**COL14A1, Collagen type XIV alpha 1 chain in Equus caballus [A0A9L0RD15]**

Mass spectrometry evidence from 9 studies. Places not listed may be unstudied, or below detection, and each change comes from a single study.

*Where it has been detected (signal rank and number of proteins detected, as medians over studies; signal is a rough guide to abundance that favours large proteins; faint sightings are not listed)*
endometrium — no. 48 of 2000 (1 study)
synovial fluid — no. 96 of 670 (1 study)
deep digital flexor tendon — no. 340 of 3900 (1 study)
common digital extensor tendon — no. 340 of 3800 (1 study)
dental pulp — no. 170 of 880 (1 study)
superficial digital flexor tendon — no. 640 of 4600 (1 study)
right atrium — no. 880 of 3900 (2 studies, 690 to 1100)
right ventricle — no. 1000 of 4600 (1 study)
left atrium — no. 1200 of 3100 (3 studies, 1000 to 1300)
left ventricle — no. 1400 of 3600 (2 studies)
articular cartilage — no. 1300 of 3000 (1 study)

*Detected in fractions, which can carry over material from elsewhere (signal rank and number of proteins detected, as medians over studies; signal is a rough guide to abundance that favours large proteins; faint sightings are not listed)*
superficial digital flexor tendon, interfascicular matrix — no. 5 of 370 (1 study)
superficial digital flexor tendon, fascicles — no. 4 of 230 (1 study)

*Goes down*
laser-captured tendon fascicles from the superficial digital flexor tendon of horses | 1-2 years vs 3-6 months | 11x (n=4)

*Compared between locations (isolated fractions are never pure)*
Equus caballus | superficial digital flexor tendon vs common digital extensor tendon | 1.7x lower (n=19)